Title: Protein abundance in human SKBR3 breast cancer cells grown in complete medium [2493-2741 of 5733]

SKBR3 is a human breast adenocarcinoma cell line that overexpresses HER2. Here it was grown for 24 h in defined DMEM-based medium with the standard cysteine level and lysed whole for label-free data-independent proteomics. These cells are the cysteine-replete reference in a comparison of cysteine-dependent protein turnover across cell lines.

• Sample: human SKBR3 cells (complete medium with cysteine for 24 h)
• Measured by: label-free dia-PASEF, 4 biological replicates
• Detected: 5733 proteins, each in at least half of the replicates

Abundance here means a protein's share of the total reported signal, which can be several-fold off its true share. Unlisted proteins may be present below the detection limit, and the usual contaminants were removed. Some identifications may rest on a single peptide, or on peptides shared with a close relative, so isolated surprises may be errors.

gene_name,protein,abundance (ppm),seen_in
CAP2,Adenylyl cyclase-associated protein 2,43,4/4
RBBP6,E3 ubiquitin-protein ligase RBBP6,43,4/4
WIZ,Protein Wiz,43,4/4
AP2S1,AP-2 complex subunit sigma,43,4/4
MTCH2,Mitochondrial carrier homolog 2,43,4/4
DNAJC13,DnaJ homolog subfamily C member 13,43,4/4
BAD,Bcl2-associated agonist of cell death,43,4/4
AARS1,"Alanine--tRNA ligase, cytoplasmic",43,4/4
PPP3CA,Protein phosphatase 3 catalytic subunit alpha,43,4/4
MACO1,Macoilin,43,4/4
UBE2G2,Ubiquitin-conjugating enzyme E2 G2,43,4/4
PRRC2B,Protein PRRC2B,43,4/4
HAUS8,HAUS augmin-like complex subunit 8,43,3/4
YY1,Transcriptional repressor protein YY1,43,4/4
GCA,Grancalcin,43,4/4
VAMP3,Vesicle-associated membrane protein 3,43,4/4
SUOX,"Sulfite oxidase, mitochondrial",43,4/4
AAMP,Angio-associated migratory cell protein,43,4/4
REEP3,Receptor expression-enhancing protein 3,43,4/4
CAD,Multifunctional protein CAD,43,4/4
CPVL,Probable serine carboxypeptidase CPVL,43,4/4
COA4,"Cytochrome c oxidase assembly factor 4 homolog, mitochondrial",43,4/4
FAM98B,Protein FAM98B,43,4/4
PREP,Prolyl endopeptidase,43,4/4
BET1L,BET1-like protein,43,4/4
COBL,Protein cordon-bleu,43,4/4
RBM42,RNA-binding protein 42,42,4/4
PHF2,Lysine-specific demethylase PHF2,42,4/4
HIRIP3,HIRA-interacting protein 3,42,4/4
PGM1,Phosphoglucomutase-1,42,4/4
HOOK3,Protein Hook homolog 3,42,4/4
ABHD11,sn-1-specific diacylglycerol lipase ABHD11,42,4/4
CDYL,Chromodomain Y-like protein,42,4/4
STK4,Serine/threonine-protein kinase 4,42,4/4
RBMXL1,"RNA binding motif protein, X-linked-like-1",42,4/4
TUBB4A,Tubulin beta-4A chain,42,2/4
SMAP2,Stromal membrane-associated protein 2,42,4/4
COPS2,COP9 signalosome complex subunit 2,42,4/4
PFKP,"ATP-dependent 6-phosphofructokinase, platelet type",42,4/4
NUDT21,Cleavage and polyadenylation specificity factor subunit 5,42,4/4
JUP,Junction plakoglobin,42,4/4
RAVER1,Ribonucleoprotein PTB-binding 1,42,4/4
IKBKG,NF-kappa-B essential modulator,42,4/4
ZNF428,Zinc finger protein 428,42,4/4
GPALPP1,GPALPP motifs-containing protein 1,42,4/4
PIP5K1A,Phosphatidylinositol 4-phosphate 5-kinase type-1 alpha,42,4/4
ELF3,ETS-related transcription factor Elf-3,42,4/4
RNF20,E3 ubiquitin-protein ligase BRE1A,42,4/4
ESYT2,Extended synaptotagmin-2,42,4/4
MNAT1,CDK-activating kinase assembly factor MAT1,42,4/4
NR3C1,Glucocorticoid receptor,42,4/4
POLR3D,DNA-directed RNA polymerase III subunit RPC4,42,4/4
NMD3,60S ribosomal export protein NMD3,42,4/4
ACOT13,Acyl-coenzyme A thioesterase 13,42,4/4
YKT6,Synaptobrevin homolog YKT6,42,4/4
TSG101,Tumor susceptibility gene 101 protein,42,4/4
MFF,Mitochondrial fission factor,42,4/4
BAZ1B,Tyrosine-protein kinase BAZ1B,42,4/4
PURA,Transcriptional activator protein Pur-alpha,42,4/4
MICAL3,[F-actin]-monooxygenase MICAL3,42,4/4
NCBP3,Nuclear cap-binding protein subunit 3,42,4/4
UPF2,Regulator of nonsense transcripts 2,42,4/4
NDUFA7,NADH dehydrogenase [ubiquinone] 1 alpha subcomplex subunit 7,42,4/4
ARFGAP3,ADP-ribosylation factor GTPase-activating protein 3,42,4/4
SHROOM3,Protein Shroom3,42,4/4
PCBD2,Pterin-4-alpha-carbinolamine dehydratase 2,42,4/4
KCTD3,BTB/POZ domain-containing protein KCTD3,42,4/4
OSBPL3,Oxysterol-binding protein-related protein 3,42,4/4
ATP6V0D1,V-type proton ATPase subunit d 1,42,4/4
MYO9B,Unconventional myosin-IXb,41,4/4
NRBP1,Nuclear receptor-binding protein,41,4/4
NDUFB2,"NADH dehydrogenase [ubiquinone] 1 beta subcomplex subunit 2, mitochondrial",41,4/4
SPART,Spartin,41,4/4
MBD1,Methyl-CpG-binding domain protein 1,41,4/4
CRYZL1,Quinone oxidoreductase-like protein 1,41,4/4
NAA20,N-alpha-acetyltransferase 20,41,4/4
DHX16,Pre-mRNA-splicing factor ATP-dependent RNA helicase DHX16,41,4/4
PHF3,PHD finger protein 3,41,4/4
IST1,IST1 homolog,41,4/4
CCDC134,Coiled-coil domain-containing protein 134,41,4/4
POGZ,Pogo transposable element with ZNF domain,41,4/4
ATG9A,Autophagy-related protein 9A,41,4/4
PHB2,Prohibitin-2,41,4/4
KIAA1671,Uncharacterized protein KIAA1671,41,4/4
ARHGEF12,Rho guanine nucleotide exchange factor 12,41,4/4
DCTN5,Dynactin subunit 5,41,4/4
RNF7,RING-box protein 2,41,4/4
LIN9,Protein lin-9 homolog,41,3/4
RO60,RNA-binding protein RO60,41,4/4
CDKN2C,Cyclin-dependent kinase 4 inhibitor C,41,4/4
PPCS,Phosphopantothenate--cysteine ligase,41,4/4
UPF3B,Regulator of nonsense transcripts 3B,41,4/4
SORD,Sorbitol dehydrogenase,41,4/4
VPS4B,Vacuolar protein sorting-associated protein 4B,41,4/4
ABHD12,Lysophosphatidylserine lipase ABHD12,41,4/4
SNRNP27,U4/U6.U5 small nuclear ribonucleoprotein 27 kDa protein,41,4/4
IARS2,"Isoleucine--tRNA ligase, mitochondrial",41,4/4
GABPA,GA-binding protein alpha chain,41,4/4
PEX5,Peroxisomal targeting signal 1 receptor,41,4/4
ECI1,"Enoyl-CoA delta isomerase 1, mitochondrial",41,4/4
SUCLA2,"Succinate--CoA ligase [ADP-forming] subunit beta, mitochondrial",41,4/4
SYMPK,Symplekin,41,4/4
ITSN2,Intersectin-2,41,4/4
DAGLB,Diacylglycerol lipase-beta,41,4/4
ACSS2,"Acetyl-coenzyme A synthetase, cytoplasmic",41,4/4
SPECC1,Cytospin-B,41,4/4
SERPINH1,Serpin H1,41,4/4
RABGGTA,Geranylgeranyl transferase type-2 subunit alpha,41,4/4
COG2,Conserved oligomeric Golgi complex subunit 2,41,4/4
PGM2,Phosphopentomutase,40,4/4
GOLGA1,Golgin subfamily A member 1,40,4/4
GLG1,Golgi apparatus protein 1,40,4/4
RSBN1L,Lysine-specific demethylase RSBN1L,40,4/4
SEC23IP,SEC23-interacting protein,40,4/4
NEDD1,Protein NEDD1,40,4/4
VPS36,Vacuolar protein-sorting-associated protein 36,40,4/4
GNPDA1,Glucosamine-6-phosphate deaminase 1,40,4/4
ALDH7A1,Alpha-aminoadipic semialdehyde dehydrogenase,40,4/4
KMT2D,Histone-lysine N-methyltransferase 2D,40,4/4
ATG16L1,Autophagy-related protein 16-1,40,4/4
RNF14,E3 ubiquitin-protein ligase RNF14,40,4/4
EPN1,Epsin-1,40,4/4
ABCF2,ATP-binding cassette sub-family F member 2,40,4/4
FAHD1,"Oxaloacetate tautomerase FAHD1, mitochondrial",40,4/4
NCOA5,Nuclear receptor coactivator 5,40,4/4
PATJ,InaD-like protein,40,4/4
CRYZ,Quinone oxidoreductase,40,4/4
UFL1,E3 UFM1-protein ligase 1,40,4/4
DHX38,Pre-mRNA-splicing factor ATP-dependent RNA helicase PRP16,40,4/4
SPTY2D1,Protein SPT2 homolog,40,4/4
DPP3,Dipeptidyl peptidase 3,40,4/4
ELAC2,Zinc phosphodiesterase ELAC protein 2,40,4/4
NOL8,Nucleolar protein 8,40,4/4
PSMD12,26S proteasome non-ATPase regulatory subunit 12,40,4/4
RAI1,Retinoic acid-induced protein 1,40,4/4
ACBD5,Acyl-CoA-binding domain-containing protein 5,40,4/4
CTBP1,C-terminal-binding protein 1,40,4/4
BAG5,BAG family molecular chaperone regulator 5,40,4/4
TBC1D30,TBC1 domain family member 30,40,4/4
SUPT6H,Transcription elongation factor SPT6,40,4/4
ESYT1,Extended synaptotagmin-1,40,4/4
POLR1F,DNA-directed RNA polymerase I subunit RPA43,40,4/4
SUDS3,Sin3 histone deacetylase corepressor complex component SDS3,40,4/4
RPP25,Ribonuclease P protein subunit p25,40,4/4
MIDEAS,Mitotic deacetylase-associated SANT domain protein,40,4/4
EXOC8,Exocyst complex component 8,40,4/4
DDX41,Probable ATP-dependent RNA helicase DDX41,40,4/4
CCNT1,Cyclin-T1,40,4/4
MLST8,Target of rapamycin complex subunit LST8,40,4/4
VAMP2,Vesicle-associated membrane protein 2,40,4/4
CDC42BPG,Serine/threonine-protein kinase MRCK gamma,40,4/4
CBL,E3 ubiquitin-protein ligase CBL,40,4/4
TBC1D5,TBC1 domain family member 5,40,4/4
SEPTIN3,Neuronal-specific septin-3,40,4/4
EIF5A2,Eukaryotic translation initiation factor 5A-2,39,4/4
TMEM65,Transmembrane protein 65,39,4/4
NIT2,Omega-amidase NIT2,39,4/4
SNAPIN,SNARE-associated protein Snapin,39,4/4
SLC44A2,Choline transporter-like protein 2,39,4/4
UQCC3,Ubiquinol-cytochrome-c reductase complex assembly factor 3,39,4/4
RBBP5,Retinoblastoma-binding protein 5,39,4/4
TRIP10,Cdc42-interacting protein 4,39,4/4
MSL1,Male-specific lethal 1 homolog,39,4/4
CA12,Carbonic anhydrase 12,39,4/4
PSAT1,Phosphoserine aminotransferase,39,4/4
ARK2N,Protein ARK2N,39,4/4
SLC16A2,Monocarboxylate transporter 8,39,4/4
CC2D1B,Coiled-coil and C2 domain-containing protein 1B,39,4/4
AVL9,Late secretory pathway protein AVL9 homolog,39,4/4
SLC27A4,Long-chain fatty acid transport protein 4,39,4/4
CBR3,Carbonyl reductase [NADPH] 3,39,4/4
ZNF687,Zinc finger protein 687,39,4/4
ANKRD54,Ankyrin repeat domain-containing protein 54,39,4/4
CARS1,"Cysteine--tRNA ligase, cytoplasmic",39,4/4
GRHL2,Grainyhead-like protein 2 homolog,39,4/4
VPS29,Vacuolar protein sorting-associated protein 29,39,4/4
CD151,CD151 antigen,39,4/4
UBE2R2,Ubiquitin-conjugating enzyme E2 R2,39,4/4
ECE1,Endothelin-converting enzyme 1,39,4/4
PDCD10,Programmed cell death protein 10,39,4/4
PPFIBP1,Liprin-beta-1,39,4/4
AIF1L,Allograft inflammatory factor 1-like,39,4/4
NCOR1,Nuclear receptor corepressor 1,39,4/4
ATG7,Ubiquitin-like modifier-activating enzyme ATG7,39,4/4
IPO9,Importin-9,39,4/4
ITGAV,Integrin alpha-V,39,4/4
NDUFV3,"NADH dehydrogenase [ubiquinone] flavoprotein 3, mitochondrial",39,4/4
USP47,Ubiquitin carboxyl-terminal hydrolase 47,39,4/4
CIAO2B,Cytosolic iron-sulfur assembly component 2B,39,4/4
SMC2,Structural maintenance of chromosomes protein 2,39,4/4
RERE,Arginine-glutamic acid dipeptide repeats protein,39,4/4
TMED9,Transmembrane emp24 domain-containing protein 9,39,4/4
HLTF,Helicase-like transcription factor,39,4/4
CSNK1E,Casein kinase I isoform epsilon,39,4/4
NOPCHAP1,NOP protein chaperone 1,38,4/4
AKAP8L,A-kinase anchor protein 8-like,38,4/4
REXO4,RNA exonuclease 4,38,4/4
ICA1,Islet cell autoantigen 1,38,4/4
HRAS,GTPase HRas,38,4/4
CUL4B,Cullin-4B,38,4/4
IREB2,Iron-responsive element-binding protein 2,38,4/4
COG1,Conserved oligomeric Golgi complex subunit 1,38,4/4
RBMS1,"RNA-binding motif, single-stranded-interacting protein 1",38,4/4
PLAA,Phospholipase A-2-activating protein,38,4/4
DIABLO,Diablo IAP-binding mitochondrial protein,38,4/4
ADAM9,Disintegrin and metalloproteinase domain-containing protein 9,38,4/4
SPTLC1,Serine palmitoyltransferase 1,38,4/4
DDX19A,ATP-dependent RNA helicase DDX19A,38,4/4
PTTG1,Securin,38,4/4
NIPBL,Nipped-B-like protein,38,4/4
PLEKHG3,Pleckstrin homology domain-containing family G member 3,38,4/4
ABL2,Tyrosine-protein kinase ABL2,38,4/4
ELP1,Elongator complex protein 1,38,4/4
ABRAXAS2,BRISC complex subunit Abraxas 2,38,4/4
ZNF316,Zinc finger protein 316,38,4/4
ACBD6,Acyl-CoA-binding domain-containing protein 6,38,4/4
ARHGAP32,Rho GTPase-activating protein 32,38,4/4
EHMT2,Histone-lysine N-methyltransferase EHMT2,38,4/4
COMMD9,COMM domain-containing protein 9,38,4/4
PKN1,Serine/threonine-protein kinase N1,38,4/4
TUFT1,Tuftelin,38,4/4
RHPN2,Rhophilin-2,38,4/4
IDH3B,"Isocitrate dehydrogenase [NAD] subunit beta, mitochondrial",38,4/4
PROCR,Endothelial protein C receptor,38,4/4
BRF1,Transcription factor IIIB 90 kDa subunit,38,2/4
PPP1R12C,Protein phosphatase 1 regulatory subunit 12C,38,4/4
BLOC1S3,Biogenesis of lysosome-related organelles complex 1 subunit 3,38,4/4
CRCP,DNA-directed RNA polymerase III subunit RPC9,38,4/4
HM13,Signal peptide peptidase,38,4/4
RPRD1A,Regulation of nuclear pre-mRNA domain-containing protein 1A,38,4/4
GMPPB,Mannose-1-phosphate guanylyltransferase catalytic subunit beta,38,4/4
RBM7,RNA-binding protein 7,38,4/4
TSEN54,tRNA-splicing endonuclease subunit Sen54,38,4/4
MAGOH,Protein mago nashi homolog,38,4/4
ATRX,Transcriptional regulator ATRX,38,4/4
RYBP,RING1 and YY1-binding protein,38,4/4
MCM6,DNA replication licensing factor MCM6,38,4/4
PSMD14,26S proteasome non-ATPase regulatory subunit 14,38,4/4
DOCK7,Dedicator of cytokinesis protein 7,38,4/4
ALG13,UDP-N-acetylglucosamine transferase subunit ALG13,38,4/4
ZCCHC8,Zinc finger CCHC domain-containing protein 8,38,4/4
ZMYM4,Zinc finger MYM-type protein 4,38,4/4
TEAD4,Transcriptional enhancer factor TEF-3,38,4/4
NADK2,"NAD kinase 2, mitochondrial",38,4/4
RBM5,RNA-binding protein 5,38,4/4
AHDC1,Transcription factor Gibbin,37,4/4
RIOK1,Serine/threonine-protein kinase RIO1,37,4/4
WDR33,pre-mRNA 3' end processing protein WDR33,37,4/4
RABGGTB,Geranylgeranyl transferase type-2 subunit beta,37,4/4